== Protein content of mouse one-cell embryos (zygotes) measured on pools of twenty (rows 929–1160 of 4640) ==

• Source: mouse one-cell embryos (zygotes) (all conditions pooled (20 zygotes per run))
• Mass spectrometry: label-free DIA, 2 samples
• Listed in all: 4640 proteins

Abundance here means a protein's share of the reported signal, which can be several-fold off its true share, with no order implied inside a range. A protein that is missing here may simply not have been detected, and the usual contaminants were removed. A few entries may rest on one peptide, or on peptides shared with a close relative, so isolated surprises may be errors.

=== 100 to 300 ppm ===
Abr (Active breakpoint cluster region-related protein); Acad11 (Acyl-CoA dehydrogenase family member 11); Acly (ATP-citrate synthase); Acot7 (Cytosolic acyl coenzyme A thioester hydrolase); Acot9 (Acyl-coenzyme A thioesterase 9, mitochondrial); Adam10 (Disintegrin and metalloproteinase domain-containing protein 10); Adpgk (ADP-dependent glucokinase); Adsl (Adenylosuccinate lyase); Ahcyl2 (Putative adenosylhomocysteinase 3); Aimp2 (Aminoacyl tRNA synthase complex-interacting multifunctional protein 2); Akap1 (A-kinase anchor protein 1, mitochondrial); Alg8 (Dolichyl pyrophosphate Glc1Man9GlcNAc2 alpha-1,3-glucosyltransferase); Amdhd2 (N-acetylglucosamine-6-phosphate deacetylase); Ap2a2 (AP-2 complex subunit alpha-2); Ap3b1 (AP-3 complex subunit beta-1).
Arhgap1 (Rho GTPase-activating protein 1); Arhgef16 (Rho guanine nucleotide exchange factor 16); Arl1 (ADP-ribosylation factor-like protein 1); Arl2 (ADP-ribosylation factor-like protein 2); Armc1 (Armadillo repeat-containing protein 1); Atad3a (ATPase family AAA domain-containing protein 3A); Atg12 (Ubiquitin-like protein ATG12); Atic (Bifunctional purine biosynthesis protein ATIC); Atp2c1 (Calcium-transporting ATPase type 2C member 1); Atp6v1e1 (V-type proton ATPase subunit E 1); Bin2 (Bridging integrator 2); Btbd10 (BTB/POZ domain-containing protein 10); Calb1 (Calbindin); Camsap3 (Calmodulin-regulated spectrin-associated protein 3); Cc2d1b (Coiled-coil and C2 domain-containing protein 1B).
Ccndbp1 (Cyclin-D1-binding protein 1); Cdc34 (Ubiquitin-conjugating enzyme E2 R1); Cdipt (CDP-diacylglycerol--inositol 3-phosphatidyltransferase); Chmp2a (Charged multivesicular body protein 2a); Chordc1 (Cysteine and histidine-rich domain-containing protein 1); Clptm1 (Putative lipid scramblase CLPTM1); Coro1b (Coronin-1B); Crk (Adapter molecule crk); Cttn (Src substrate cortactin); Cul3 (Cullin-3); Cul4a (Cullin-4A); Dcaf11 (DDB1- and CUL4-associated factor 11); Dcun1d1 (DCN1-like protein 1); Ddx39a (ATP-dependent RNA helicase DDX39A); Dhfr (Dihydrofolate reductase).
Dnajb4 (DnaJ homolog subfamily B member 4); Dnajc11 (DnaJ homolog subfamily C member 11); Dnmt3a (DNA (cytosine-5)-methyltransferase 3A); Dpm1 (Dolichol-phosphate mannosyltransferase subunit 1); Dynll1 (Dynein light chain 1, cytoplasmic); Echs1 (Enoyl-CoA hydratase, mitochondrial); Eci1 (Enoyl-CoA delta isomerase 1, mitochondrial); Efl1 (Elongation factor-like GTPase 1); Ehd3 (EH domain-containing protein 3); Eif2a (Eukaryotic translation initiation factor 2A); Eif2b4 (Translation initiation factor eIF2B subunit delta); Eif2s2 (Eukaryotic translation initiation factor 2 subunit 2); Eif3b (Eukaryotic translation initiation factor 3 subunit B); Eif3f (Eukaryotic translation initiation factor 3 subunit F); Eif3g (Eukaryotic translation initiation factor 3 subunit G).
Eif4a3 (Eukaryotic initiation factor 4A-III); Eif5b (Eukaryotic translation initiation factor 5B); Epg5 (Ectopic P granules protein 5 homolog); Esd (S-formylglutathione hydrolase); Etf1 (Eukaryotic peptide chain release factor subunit 1); Fam114a2 (Protein FAM114A2); Fau (Ubiquitin-like FUBI-ribosomal protein eS30 fusion protein); Fbp1 (Fructose-1,6-bisphosphatase 1); Fdft1 (Squalene synthase); Fermt2 (Fermitin family homolog 2); Fkbp1a (Peptidyl-prolyl cis-trans isomerase FKBP1A); Fkbp5 (Peptidyl-prolyl cis-trans isomerase FKBP5); Fmnl3 (Formin-like protein 3); Glod4 (Glyoxalase domain-containing protein 4); Glrx (Glutaredoxin-1).
Glud1 (Glutamate dehydrogenase 1, mitochondrial); Gnai3 (Guanine nucleotide-binding protein G(i) subunit alpha-3); Gnas (Guanine nucleotide-binding protein G(s) subunit alpha isoforms short); Gnb4 (Guanine nucleotide-binding protein subunit beta-4); Gnl1 (Guanine nucleotide-binding protein-like 1); Gpaa1 (GPI-anchor transamidase component GPAA1); Gpx4 (Phospholipid hydroperoxide glutathione peroxidase GPX4); Gsr (Glutathione reductase, mitochondrial); Gstp1 (Glutathione S-transferase P 1); Gtse1 (G2 and S phase-expressed protein 1); H4c1 (Histone H4); Hacd3 (Very-long-chain (3R)-3-hydroxyacyl-CoA dehydratase 3); Hat1 (Histone acetyltransferase type B catalytic subunit); Hdac6 (Protein deacetylase HDAC6); Hnrnpa3 (Heterogeneous nuclear ribonucleoprotein A3).
Hsd17b8 ((3R)-3-hydroxyacyl-CoA dehydrogenase); Ipo7 (Importin-7); Kif23 (Kinesin-like protein KIF23); Kpna6 (Importin subunit alpha-7); Krt8 (Keratin, type II cytoskeletal 8); Lactb (Serine beta-lactamase-like protein LACTB, mitochondrial); Letm1 (Mitochondrial proton/calcium exchanger protein); Lman2l (VIP36-like protein); Lmna (Prelamin-A/C); Mapre1 (Microtubule-associated protein RP/EB family member 1); Mcm5 (DNA replication licensing factor MCM5); Micu2 (Calcium uptake protein 2, mitochondrial); Mphosph6 (M-phase phosphoprotein 6); Mtarc2 (Mitochondrial amidoxime reducing component 2); Mthfd1l (Monofunctional C1-tetrahydrofolate synthase, mitochondrial).
Mtus1 (Microtubule-associated tumor suppressor 1 homolog); Mycbp (c-Myc-binding protein); Myo18a (Unconventional myosin-XVIIIa); Myo6 (Unconventional myosin-VI); Naa30 (N-alpha-acetyltransferase 30); Nae1 (NEDD8-activating enzyme E1 regulatory subunit); Naprt (Nicotinate phosphoribosyltransferase); Nbr1 (Next to BRCA1 gene 1 protein); Ncstn (Nicastrin); Ndc1 (Nucleoporin NDC1); Ndufa4 (Cytochrome c oxidase subunit NDUFA4); Ndufa9 (NADH dehydrogenase [ubiquinone] 1 alpha subcomplex subunit 9, mitochondrial); Nedd8 (Ubiquitin-like protein NEDD8); Nfs1 (Cysteine desulfurase); Nlrp4e (NACHT, LRR and PYD domains-containing protein 4E).
Nomo1 (BOS complex subunit NOMO1); Npc1 (NPC intracellular cholesterol transporter 1); Npm1 (Nucleophosmin); Nup107 (Nuclear pore complex protein Nup107); Nup98 (Nuclear pore complex protein Nup98-Nup96); Ola1 (Obg-like ATPase 1); Os9 (Protein OS-9); Osbpl8 (Oxysterol-binding protein-related protein 8); Pan2 (PAN2-PAN3 deadenylation complex catalytic subunit Pan2); Pdk3 ([Pyruvate dehydrogenase (acetyl-transferring)] kinase isozyme 3, mitochondrial); Pfkm (ATP-dependent 6-phosphofructokinase, muscle type); Phpt1 (14 kDa phosphohistidine phosphatase); Pigs (GPI-anchor transamidase component PIGS); Pigt (GPI-anchor transamidase component PIGT); Pik3c3 (Phosphatidylinositol 3-kinase catalytic subunit type 3).
Pip4k2c (Phosphatidylinositol 5-phosphate 4-kinase type-2 gamma); Pithd1 (PITH domain-containing protein 1); Plac8 (Placenta-specific gene 8 protein); Ppm1a (Protein phosphatase 1A); Ppm1h (Protein phosphatase 1H); Ppp1ca (Serine/threonine-protein phosphatase PP1-alpha catalytic subunit); Ppp2r5c (Serine/threonine-protein phosphatase 2A 56 kDa regulatory subunit gamma isoform); Ppp3cb (Serine/threonine-protein phosphatase 2B catalytic subunit beta isoform); Ppp4r1 (Serine/threonine-protein phosphatase 4 regulatory subunit 1); Ppp5c (Serine/threonine-protein phosphatase 5); Prkaca (cAMP-dependent protein kinase catalytic subunit alpha); Prkag1 (5'-AMP-activated protein kinase subunit gamma-1); Psma1 (Proteasome subunit alpha type-1); Psma3 (Proteasome subunit alpha type-3); Psmb2 (Proteasome subunit beta type-2).
Psmb7 (Proteasome subunit beta type-7); Psme3 (Proteasome activator complex subunit 3); Ptgr1 (Prostaglandin reductase 1); Ptpn18 (Tyrosine-protein phosphatase non-receptor type 18); Rab10 (Ras-related protein Rab-10); Rab22a (Ras-related protein Rab-22A); Rab38 (Ras-related protein Rab-38); Rab8a (Ras-related protein Rab-8A); Rad23b (UV excision repair protein RAD23 homolog B); Rap1gds1 (Rap1 GTPase-GDP dissociation stimulator 1); Rdh10 (Retinol dehydrogenase 10); Rock1 (Rho-associated protein kinase 1); Rpl10 (Large ribosomal subunit protein uL16); Rpl10a (Large ribosomal subunit protein uL1); Rpl14 (Large ribosomal subunit protein eL14).
Rpl21 (Large ribosomal subunit protein eL21); Rpl28 (Large ribosomal subunit protein eL28); Rpl36 (Large ribosomal subunit protein eL36); Rps11 (Small ribosomal subunit protein uS17); Rps19 (Small ribosomal subunit protein eS19); Rps2 (Small ribosomal subunit protein uS5); Rps26 (Small ribosomal subunit protein eS26); Rps6ka1 (Ribosomal protein S6 kinase alpha-1); RTRAF (RNA transcription, translation and transport factor protein); Rubcn (Run domain Beclin-1-interacting and cysteine-rich domain-containing protein); Sae1 (SUMO-activating enzyme subunit 1); Scamp4 (Secretory carrier-associated membrane protein 4); Sec11a (Signal peptidase complex catalytic subunit SEC11A); Sec13 (Protein SEC13 homolog); Sec22a (Vesicle-trafficking protein SEC22a).
Sec61a1 (Protein transport protein Sec61 subunit alpha isoform 1); Sf3b3 (Splicing factor 3B subunit 3); Sfpq (Splicing factor, proline- and glutamine-rich); Sgpl1 (Sphingosine-1-phosphate lyase 1); Ski (Ski oncogene); Slc12a7 (Solute carrier family 12 member 7); Slc25a10 (Mitochondrial dicarboxylate carrier); Slc30a3 (Probable proton-coupled zinc antiporter SLC30A3); Smc4 (Structural maintenance of chromosomes protein 4); Snrpg (Small nuclear ribonucleoprotein G); Sod2 (Superoxide dismutase [Mn], mitochondrial); Spcs2 (Signal peptidase complex subunit 2); Sptbn1 (Spectrin beta chain, non-erythrocytic 1); Srsf1 (Serine/arginine-rich splicing factor 1); Srsf2 (Serine/arginine-rich splicing factor 2).
Ssh3 (Protein phosphatase Slingshot homolog 3); Strip1 (Striatin-interacting protein 1); Stub1 (E3 ubiquitin-protein ligase CHIP); Suclg1 (Succinate--CoA ligase [ADP/GDP-forming] subunit alpha, mitochondrial); Taldo1 (Transaldolase); Tbcc (Tubulin-specific chaperone C); Tbcd (Tubulin-specific chaperone D); Tcl1b1 (Protein TCL1B1); Tefm (Transcription elongation factor, mitochondrial); Tet3 (Methylcytosine dioxygenase TET3); Tfam (Transcription factor A, mitochondrial); Tnks1bp1 (182 kDa tankyrase-1-binding protein); Tomm70 (Mitochondrial import receptor subunit TOM70); Trappc2l (Trafficking protein particle complex subunit 2-like protein); Trappc3 (Trafficking protein particle complex subunit 3).
Trim75 (Tripartite motif-containing protein 75); Trip12 (E3 ubiquitin-protein ligase TRIP12); Tsn (Translin); Tubb1 (Tubulin beta-1 chain); Twf1 (Twinfilin-1); Txn (Thioredoxin); Uba3 (NEDD8-activating enzyme E1 catalytic subunit); Ubac2 (Ubiquitin-associated domain-containing protein 2); Ube3a (Ubiquitin-protein ligase E3A); Ufd1 (Ubiquitin recognition factor in ER-associated degradation protein 1); Ufl1 (E3 UFM1-protein ligase 1); Upp1 (Uridine phosphorylase 1); Uvrag (UV radiation resistance-associated protein); Vapa (Vesicle-associated membrane protein-associated protein A); Vcl (Vinculin).
Vps16 (Vacuolar protein sorting-associated protein 16 homolog); Wdr13 (WD repeat-containing protein 13); Wee2 (Wee1-like protein kinase 2); Wnk1 (Serine/threonine-protein kinase WNK1); Ythdf3 (YTH domain-containing family protein 3); Zswim3 (Zinc finger SWIM domain-containing protein 3); Zw10 (Centromere/kinetochore protein zw10 homolog).